Title: rpsL 30S ribosomal protein S12, Citrobacter rodentium

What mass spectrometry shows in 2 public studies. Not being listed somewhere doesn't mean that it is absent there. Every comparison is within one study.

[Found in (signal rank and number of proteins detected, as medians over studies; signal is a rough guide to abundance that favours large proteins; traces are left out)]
colon epithelium (Mus musculus with Citrobacter rodentium) | no. 4200 of 6300 (1 study)

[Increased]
wild-type C. rodentium-attached cells (6 dpi) vs uninfected — EpCAM+ colonic epithelial cells sorted from distal colon of C57BL/6 mice — 19× (n=3)
CRM12 C. rodentium-attached cells (6 dpi) vs uninfected — EpCAM+ colonic epithelial cells sorted from distal colon of C57BL/6 mice — 7.4× (n=3)
C. rodentium-attached vs non-attached cells, wild-type infection at 6 dpi — EpCAM+ colonic epithelial cells sorted from distal colon of C57BL/6 mice — 11× (n=3)
C. rodentium-attached vs non-attached cells, CRM12 infection at 6 dpi — EpCAM+ colonic epithelial cells sorted from distal colon of C57BL/6 mice — 4.5× (n=3)